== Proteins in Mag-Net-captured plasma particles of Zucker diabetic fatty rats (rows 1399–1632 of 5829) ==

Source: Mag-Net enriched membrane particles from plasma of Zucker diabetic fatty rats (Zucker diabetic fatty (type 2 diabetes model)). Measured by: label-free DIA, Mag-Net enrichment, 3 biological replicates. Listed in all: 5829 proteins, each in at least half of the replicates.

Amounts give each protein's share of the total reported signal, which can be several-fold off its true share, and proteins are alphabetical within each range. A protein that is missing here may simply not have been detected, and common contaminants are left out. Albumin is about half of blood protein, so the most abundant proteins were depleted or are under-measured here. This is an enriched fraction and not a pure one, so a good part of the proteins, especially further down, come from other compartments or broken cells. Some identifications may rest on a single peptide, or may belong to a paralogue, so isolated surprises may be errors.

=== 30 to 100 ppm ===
AABR07065814.2 – Ig-like domain-containing protein [F1LZ11]
AC109901.2 – Ig-like domain-containing protein [A0A8I6GEK5]
Acaa1a – 3-ketoacyl-CoA thiolase A, peroxisomal [P21775]: usual location: peroxisome
Acot9 – Acyl-CoA thioesterase 9 [F7ETS0]
Adgrl4 – Adhesion G protein-coupled receptor L4 [Q9ESC1]: usual location: cell membrane
Aldh18a1 – Delta-1-pyrroline-5-carboxylate synthase [A0A8I6AAN3]
Aldh1l1 – Cytosolic 10-formyltetrahydrofolate dehydrogenase [P28037]: usual location: cytoplasm and cytosol
Alg2 – Alpha-1,3/1,6-mannosyltransferase ALG2 [G3V6U3]
Antxr1 – Anthrax toxin receptor 1 [Q0PMD2]: usual location: cell membrane and cell projection
Apcs – Serum amyloid P-component [P23680]: usual location: secreted
Apmap – Adipocyte plasma membrane-associated protein [Q7TP48]: usual location: membrane
Arf6 – ADP-ribosylation factor 6 [P62332]: usual location: cytoplasm and cytosol
Arhgef7 – Rho guanine nucleotide exchange factor 7 [O55043]: usual location: cell junction and focal adhesion
Arl6ip1 – ADP-ribosylation factor like GTPase 6 interacting protein 1 [Q7TMZ5]
Arl8a – ADP-ribosylation factor like GTPase 8A [D3ZPP2]
Aspscr1 – ASPSCR1 tether for SLC2A4, UBX domain containing [A0A8I6A665]
Atl2 – Atlastin GTPase 2 [F1LQ09]
Atp1b3 – Sodium/potassium-transporting ATPase subunit beta-3 [Q63377]: usual location: apical cell membrane and basolateral cell membrane
B4galt5 – Beta-1,4-galactosyltransferase [A0A0G2K3K5]
Babam1 – BRISC and BRCA1-A complex member 1 [Q5XIJ6]: usual location: cytoplasm and nucleus
Bcap29 – B-cell receptor-associated protein [F7F288]
Bcl2l1 – Bcl-2-like protein 1 [P53563]: usual location: mitochondrion and cytoplasmic vesicle
Bcl2l13 – BCL2 like 13 [A0A8I6ABQ2]
Bdh1 – D-beta-hydroxybutyrate dehydrogenase, mitochondrial [P29147]: usual location: mitochondrion
Bltp3a – UHRF1 binding protein 1 [A0A8I6A3T8]
Bnip2 – BCL2 interacting protein 2 [A0A0G2K1P3]
Bpnt2 – Golgi-resident adenosine 3',5'-bisphosphate 3'-phosphatase [D4AD37]: usual location: Golgi
Cast – Calpastatin [P27321]
Cbl – E3 ubiquitin-protein ligase CBL [A0A8I6G3R2]
Cblb – E3 ubiquitin-protein ligase CBL-B [Q8K4S7]: usual location: cytoplasm
Cc2d1b – Coiled-coil and C2 domain-containing protein 1B [Q5FVK6]: usual location: nucleus
Ccdc6 – Coiled-coil domain containing 6 [D4AEK9]
Cept1 – Choline/ethanolaminephosphotransferase 1 [Q6AXM5]: usual location: endoplasmic reticulum and nucleus
Cert1 – Ceramide transfer protein [D4ACN6]
Cfd – Complement factor D [P32038]: usual location: secreted
Cnr2 – Cannabinoid receptor 2 [Q9QZN9]: usual location: cell membrane and cell projection
Col5a1 – Collagen alpha-1(V) chain [Q9JI03]: usual location: secreted and extracellular space
Cops4 – COP9 signalosome complex subunit 4 [Q68FS2]: usual location: cytoplasm and nucleus
Cox6a1 – Cytochrome c oxidase subunit 6A1, mitochondrial [P10818]: usual location: mitochondrion
Cox7c – Cytochrome c oxidase subunit 7C, mitochondrial [P80432]: usual location: mitochondrion
Cr2 – Complement C3d receptor 2 [D3Z9F7]
Cse1l – Exportin-2 [D3ZPR0]
Csf1 – Macrophage colony-stimulating factor 1 [Q8JZQ0]: usual location: cell membrane and secreted
Ctnnd1 – Catenin delta 1 [A0A0G2JXM1]
Cyb5a – Cytochrome b5 [P00173]: usual location: endoplasmic reticulum and microsome membrane
Cyfip2 – Cytoplasmic FMR1-interacting protein [A0A0G2JT63]
Daglb – Diacylglycerol lipase-beta [P0C1S9]: usual location: cell membrane
Dclk2 – Serine/threonine-protein kinase DCLK2 [Q5MPA9]: usual location: cytoplasm and cytoskeleton
Dhcr7 – 7-dehydrocholesterol reductase [Q9Z2Z8]: usual location: endoplasmic reticulum
Dnaja1 – DnaJ homolog subfamily A member 1 [P63036]: usual location: membrane and cytoplasm
Dnajb11 – DnaJ homolog subfamily B member 11 [Q6TUG0]: usual location: endoplasmic reticulum
Dnajc3 – DnaJ homolog subfamily C member 3 [Q9R0T3]: usual location: endoplasmic reticulum
Dpm1 – Dolichol-phosphate mannosyltransferase subunit 1 [D4A8N1]
Dspp – Dentin sialophosphoprotein [Q62598]: usual location: secreted and extracellular space
Dync1li2 – Cytoplasmic dynein 1 light intermediate chain 2 [Q62698]: usual location: cytoplasm and cytoskeleton
Dynlrb1 – Dynein light chain roadblock-type 1 [P62628]: usual location: cytoplasm and cytoskeleton
Dynlt1 – Dynein light chain Tctex-type 1 [Q9Z336]: usual location: Golgi and cytoplasm
Eci1 – Enoyl-CoA delta isomerase 1, mitochondrial [P23965]: usual location: mitochondrion
Eif1a – Eukaryotic translation initiation factor 1A [Q6VV72]: usual location: cytoplasm
Eif2b3 – Translation initiation factor eIF2B subunit gamma [P70541]: usual location: cytoplasm and cytosol
Eif3m – Eukaryotic translation initiation factor 3 subunit M [D3ZAZ0]
Eif4a1 – ATP-dependent RNA helicase [Q6P3V8]
Eif4e – Eukaryotic translation initiation factor 4E [P63074]: usual location: cytoplasm and p-body
Emc2 – ER membrane protein complex subunit 2 [B0BNG0]: usual location: endoplasmic reticulum
Emc8 – ER membrane protein complex subunit 8 [Q5FVL2]: usual location: endoplasmic reticulum
ENSRNOG00000062392 – Ig-like domain-containing protein [A0A8I5ZM48]
ENSRNOG00000064806 – Ig-like domain-containing protein [A0A8I6B265]
ENSRNOG00000067079 – Ig-like domain-containing protein [A0A8I6AB22]
Epb41 – Protein 4.1 [A0A8I5Y1T6]
Ergic1 – Endoplasmic reticulum-Golgi intermediate compartment protein [F1LU48]
Erlin2 – Erlin-2 [B5DEH2]: usual location: endoplasmic reticulum
Erp29 – Endoplasmic reticulum resident protein 29 [P52555]: usual location: endoplasmic reticulum and melanosome
Faf1 – FAS-associated factor 1 [Q924K2]: usual location: nucleus
Fahd2a – Oxaloacetate tautomerase Fahd2a, mitochondrial [B2RYW9]: usual location: mitochondrion
Fam91a1 – Fam91a1 protein [B2RYP3]
Fcho2 – F-BAR domain only protein 2 [D3ZYR1]: usual location: membrane and clathrin-coated pit
Fkbp1a – Peptidyl-prolyl cis-trans isomerase FKBP1A [Q62658]: usual location: cytoplasm and cytosol
Fnbp1 – Formin-binding protein 1 [Q8R511]: usual location: cytoplasm and cell cortex
Gba – Glucosylceramidase [M0R3L8]
Get4 – Guided entry of tail-anchored proteins factor 4 [F1LXF5]
Glipr1 – GLI pathogenesis-related 1 [A0A8I5ZNI3]
Gmfb – Glia maturation factor beta [Q63228]
Gng12 – Guanine nucleotide-binding protein subunit gamma [G3V6P8]
Gsdmd – Gasdermin D [A0A096MJ11]
Hectd4 – HECT domain E3 ubiquitin protein ligase 4 [A0A8I5ZZM0]
Hpcal1 – Hippocalcin-like protein 1 [P62749]: usual location: membrane
Hsdl1 – Inactive hydroxysteroid dehydrogenase-like protein 1 [Q4V8B7]: usual location: mitochondrion
Hspg2 – Heparan sulfate proteoglycan 2 [A0A8I6ASH2]
Idh3B – Isocitrate dehydrogenase [NAD] subunit beta, mitochondrial [Q68FX0]: usual location: mitochondrion
Ifi47 – Interferon gamma inducible protein 47 [E9PU10]
Igfbp3 – Insulin-like growth factor-binding protein 3 [P15473]: usual location: secreted and nucleus
Inhbe – Inhibin beta E chain [O88959]: usual location: secreted
Inpp5b – phosphoinositide 5-phosphatase [D4A2N2]
Ipo4 – Importin 4 [D4A2D7]
Itch – E3 ubiquitin-protein ligase [A0A0G2K9T1]
Itpr1 – Inositol 1,4,5-trisphosphate-gated calcium channel ITPR1 [P29994]: usual location: endoplasmic reticulum and cytoplasmic vesicle
Jak2 – Tyrosine-protein kinase JAK2 [Q62689]: usual location: endomembrane system and cytoplasm
Kcnk6 – Potassium channel subfamily K member 6 [G3V8R8]: usual location: late endosome membrane and lysosome
Lama2 – Laminin subunit alpha 2 [A0A0G2JWX2]
Lamtor5 – Ragulator complex protein LAMTOR5 [D3ZF11]
Lancl2 – LanC lantibiotic synthetase component C-like 2 (Bacterial) [Q68FQ9]
Ldlr – Low-density lipoprotein receptor [P35952]: usual location: cell membrane and membrane
Lipa – Lysosomal acid lipase/cholesteryl ester hydrolase [Q64194]: usual location: lysosome
LOC103690609 – NADH dehydrogenase [ubiquinone] 1 beta subcomplex subunit 3 [A0A8I5Y9A4]
Lonp1 – Lon protease homolog, mitochondrial [Q924S5]: usual location: mitochondrion
Lpcat1 – Lysophosphatidylcholine acyltransferase 1 [Q1HAQ0]: usual location: endoplasmic reticulum and Golgi
Lpin2 – phosphatidate phosphatase [D3ZYB4]
Lrrc47 – Leucine rich repeat containing 47 [F1LT49]
Madd – MAP kinase-activating death domain protein [O08873]: usual location: cell membrane and cytoplasm
Magt1 – Dolichyl-diphosphooligosaccharide--protein glycosyltransferase subunit MAGT1 [O35777]: usual location: cell membrane and endoplasmic reticulum
Man1a1 – alpha-1,2-Mannosidase [A0A0G2JW29]
Man2a1 – Alpha-mannosidase 2 [P28494]: usual location: Golgi
Megf9 – Multiple EGF-like-domains 9 [D4A3L3]
Metap1 – Methionine aminopeptidase [D3ZE72]
Mfsd2b – Major facilitator superfamily domain containing 2B [D4A482]
Micu1 – Calcium uptake protein 1, mitochondrial [Q6P6Q9]: usual location: mitochondrion
Mpo – Myeloperoxidase [A0A0G2K1A2]
Mtdh – Protein LYRIC [Q9Z1W6]: usual location: endoplasmic reticulum and nucleus
Myo6 – Unconventional myosin-VI [A0A8I6ACM8]
Naa15 – N(alpha)-acetyltransferase 15, NatA auxiliary subunit [D3ZD89]
Naip6 – NLR family, apoptosis inhibitory protein 6 [M0R915]
Nars1 – asparagine--tRNA ligase [F1LPV0]
Ncln – BOS complex subunit NCLN [Q5XIA1]: usual location: endoplasmic reticulum
Ncstn – Nicastrin [Q8CGU6]: usual location: membrane and cytoplasmic vesicle membrane
Ndufa10 – NADH dehydrogenase [ubiquinone] 1 alpha subcomplex subunit 10, mitochondrial [Q561S0]: usual location: mitochondrion
Ndufa12 – NADH dehydrogenase [ubiquinone] 1 alpha subcomplex subunit 12 [F1LXA0]
Ndufb5 – NADH dehydrogenase [ubiquinone] 1 beta subcomplex subunit 5, mitochondrial [D4A565]
Ndufv2 – NADH dehydrogenase [ubiquinone] flavoprotein 2, mitochondrial [P19234]: usual location: mitochondrion
Npepps – Aminopeptidase [F1M9V7]
Nsdhl – Sterol-4-alpha-carboxylate 3-dehydrogenase, decarboxylating [Q5PPL3]: usual location: endoplasmic reticulum and lipid droplet
Nsfl1c – NSFL1 cofactor p47 [O35987]: usual location: nucleus and Golgi
Nt5dc2 – 5'-nucleotidase domain-containing protein 2 [Q6Q0N3]: usual location: cytoplasm
Nt5e – 5'-nucleotidase [P21588]: usual location: cell membrane
Nub1 – Negative regulator of ubiquitin-like proteins 1 [A0A8I5Y4X4]
Numb – Protein numb homolog [Q2LC84]: usual location: cell membrane and endosome membrane
Osbpl1a – Oxysterol-binding protein-related protein 1 [Q8K4M9]: usual location: late endosome
Ostc – Oligosaccharyltransferase complex subunit OSTC [B0K025]: usual location: endoplasmic reticulum and membrane
Otud7b – ubiquitinyl hydrolase 1 [A0A0G2K5N0]
P11517 – Hemoglobin subunit beta-2
Panx1 – Pannexin-1 [P60570]: usual location: cell membrane and endoplasmic reticulum
Pcbp2 – Poly(rC) binding protein 2 [Q6AYU2]
Pcyox1l – Pcyox1l protein [B5DEI0]
Pcyt2 – Ethanolamine-phosphate cytidylyltransferase [O88637]
Pfdn1 – Prefoldin subunit 1 [D3ZX38]
Pfdn2 – Prefoldin subunit 2 [B0BN18]: usual location: nucleus and cytoplasm
Plec – Plectin [P30427]: usual location: cytoplasm and cytoskeleton
Pm20d1 – Peptidase M20 domain containing 1 [F1M0Q9]
Pon2 – Serum paraoxonase/arylesterase 2 [Q6AXM8]: usual location: membrane
Por – NADPH--cytochrome P450 reductase [P00388]: usual location: endoplasmic reticulum
Ppic – Peptidyl-prolyl cis-trans isomerase [Q6AYQ9]
Ppm1b – Protein phosphatase 1B [P35815]: usual location: cytoplasm and cytosol
Prcp – Prolylcarboxypeptidase [D4AA31]
Proser2 – Proline and serine rich 2 [M0RAK0]
Psma8 – Proteasome subunit alpha type [F1M6I7]
Psmd10 – 26S proteasome non-ATPase regulatory subunit 10 [Q9Z2X3]: usual location: cytoplasm and nucleus
Ptbp3 – Polypyrimidine tract-binding protein 3 [Q9Z118]
Rab29 – Ras-related protein Rab-7L1 [Q63481]: usual location: cell membrane and cytoplasm
Rabgap1l – RAB GTPase activating protein 1-like [A0A8I6G9C0]
Rabggta – Geranylgeranyl transferase type-2 subunit alpha [Q08602]
Rala – Ras-related protein Ral-A [P63322]: usual location: cell membrane and cleavage furrow
Ranbp1 – RAN binding protein 1 [A0A8I5ZTU5]
Rasa1 – Ras GTPase-activating protein 1 [P50904]: usual location: cytoplasm
Rcn3 – Reticulocalbin-3 [I6L9G5]: usual location: endoplasmic reticulum
Relch – RAB11 binding and LisH domain, coiled-coil and HEAT repeat containing [A0A8I5ZRA1]
Reps1 – RALBP1 associated Eps domain containing 1 [A0A8I6GJC5]
Rexo2 – Oligoribonuclease, mitochondrial [Q5U1X1]: usual location: mitochondrion and cytoplasm
RGD1559575 – Similar to novel protein [F1LVT9]
Rheb – GTP-binding protein Rheb [Q62639]: usual location: endomembrane system and lysosome
Rpl18 – Large ribosomal subunit protein eL18 [P12001]: usual location: cytoplasm and cytosol
Rpl7 – Large ribosomal subunit protein uL30 [P05426]: usual location: cytoplasm
Rps4x – Small ribosomal subunit protein eS4 [P62703]: usual location: cytoplasm and nucleus
Rps9 – Small ribosomal subunit protein uS4 [P29314]: usual location: cytoplasm and nucleus
Rrbp1 – Ribosome binding protein 1 [F1M853]
Rtca – RNA 3'-terminal-phosphate cyclase (ATP) [Q68FS8]
Sav1 – Protein salvador homolog 1 [A4V8B4]: usual location: nucleus and cytoplasm
Scamp1 – Secretory carrier-associated membrane protein 1 [P56603]: usual location: Golgi and recycling endosome membrane
Scyl1 – N-terminal kinase-like protein [Q5M9F8]: usual location: cytoplasm and cytoskeleton
Sdha – Succinate dehydrogenase [ubiquinone] flavoprotein subunit, mitochondrial [Q920L2]: usual location: mitochondrion
Sdhb – Succinate dehydrogenase [ubiquinone] iron-sulfur subunit, mitochondrial [P21913]: usual location: mitochondrion
Sec31a – Protein transport protein Sec31A [Q9Z2Q1]: usual location: cytoplasm and cytoplasmic vesicle
Sec61b – Protein transport protein Sec61 subunit beta [B2RZD1]
Septin4 – Septin-4 [A0A096MJN4]: usual location: cytoplasm and cell projection
Septin5 – Septin-5 [Q9JJM9]: usual location: cytoplasm and cytoskeleton
Sh2d1b2 – Uncharacterized LOC102556681 [A0A8I6ALR3]
Sil1 – Nucleotide exchange factor SIL1 [Q6P6S4]: usual location: endoplasmic reticulum
Slc12a2 – Solute carrier family 12 member 2 [E9PTX9]
Slc25a1 – Tricarboxylate transport protein, mitochondrial [P32089]: usual location: mitochondrion
Slc3a2 – Amino acid transporter heavy chain SLC3A2 [Q794F9]: usual location: apical cell membrane and cell membrane
Slc9a9 – Sodium/hydrogen exchanger 9 [D4A7H1]: usual location: late endosome membrane and early endosome membrane
Sparc – SPARC [P16975]: usual location: secreted and extracellular space
Spata5 – Spermatogenesis associated 5 [A0A8I6A2A6]
Sptb – Spectrin beta chain [A0A8I6AWM3]
Sqle – Squalene monooxygenase [P52020]: usual location: microsome membrane and endoplasmic reticulum
Srd5a3 – Polyprenal reductase [Q5RJM1]: usual location: endoplasmic reticulum
Stard9 – StAR-related lipid transfer domain containing 9 [A0A0G2K9Y3]
Stk10 – Serine/threonine-protein kinase 10 [E9PTG8]: usual location: cell membrane
Stx4 – Syntaxin-4 [Q08850]: usual location: cell membrane and cell projection
Stxbp3 – Syntaxin binding protein 3 [Q99PV2]
Stxbp5 – Syntaxin-binding protein 5 [Q9WU70]: usual location: cytoplasm and cell membrane
Svil – Supervillin [A0A8I6GFU3]
Tbc1d1 – TBC1 domain family member 1 [A0A8I5ZMX5]
Tbc1d10b – TBC1 domain family, member 10b [D3ZSY8]
Tbcd – Tubulin-specific chaperone D [A0A8I5ZJB6]
Timd2 – T-cell immunoglobulin and mucin domain-containing protein 2 [Q5FVR0]: usual location: cell membrane
Tmem263 – Transmembrane protein 263 [A0A8I6AQR3]
Tmem43 – Transmembrane protein 43 [Q5XIP9]: usual location: endoplasmic reticulum and nucleus
Tom1 – Target of myb1 membrane trafficking protein [F7EYC4]
Tor1a – Torsin-1A [Q68G38]: usual location: endoplasmic reticulum and nucleus
Tprg1l – Tumor protein p63-regulated gene 1-like protein [A8WCF8]: usual location: cytoplasmic vesicle and secretory vesicle
Trem2 – Triggering receptor expressed on myeloid cells 2 [A0A8I5Y9E9]
Tsg101 – Tumor susceptibility gene 101 protein [Q6IRE4]: usual location: cytoplasm and early endosome membrane
Txndc5 – protein disulfide-isomerase [D3ZZC1]
Uaca – Uveal autoantigen with coiled-coil domains and ankyrin repeats [D3ZGS5]
Uba7 – E1 ubiquitin-activating enzyme [A0A0G2K735]
Ube2h – Ubiquitin-conjugating enzyme E2H [M0R4P9]
Ube2n – Ubiquitin-conjugating enzyme E2 N [Q9EQX9]
Ube2v2 – Ubiquitin-conjugating enzyme E2 variant 2 [Q7M767]
Ubr1 – E3 ubiquitin-protein ligase [A0A8I5ZZN6]
Ufl1 – E3 UFM1-protein ligase 1 [B2GV24]: usual location: endoplasmic reticulum and cytoplasm
Upf1 – UPF1, RNA helicase and ATPase [A0A0U1RS25]
Urod – Uroporphyrinogen decarboxylase [P32362]: usual location: cytoplasm and cytosol
Usp24 – ubiquitinyl hydrolase 1 [F1LSM0]
Vapb – Vesicle-associated membrane protein-associated protein B [Q9Z269]: usual location: endoplasmic reticulum
Vps51 – Vacuolar protein sorting-associated protein 51 homolog [F1M4I4]
Vps52 – Vacuolar protein sorting-associated protein 52 homolog [O55166]: usual location: Golgi and endosome membrane
Vps53 – Vacuolar protein sorting-associated protein 53 homolog [D3ZPE5]
Wars1 – Tryptophan--tRNA ligase, cytoplasmic [Q6P7B0]: usual location: cytoplasm
Washc4 – WASH complex subunit 4 [D4A7I6]
Wdfy3 – WD repeat and FYVE domain containing 3 [A0A8I6A7K7]
Wdr77 – Methylosome protein WDR77 [Q4QR85]: usual location: nucleus and cytoplasm
Wnk1 – Serine/threonine-protein kinase WNK1 [Q9JIH7]: usual location: cytoplasm and nucleus
Xpnpep2 – Xaa-Pro aminopeptidase 2 [Q99MA2]: usual location: cell membrane
Zwint – Outer kinetochore KNL1 complex subunit ZWINT [Q8VIL3]: usual location: nucleus and chromosome
Zzef1 – Zinc finger ZZ-type and EF-hand domain containing 1 [D3ZG78]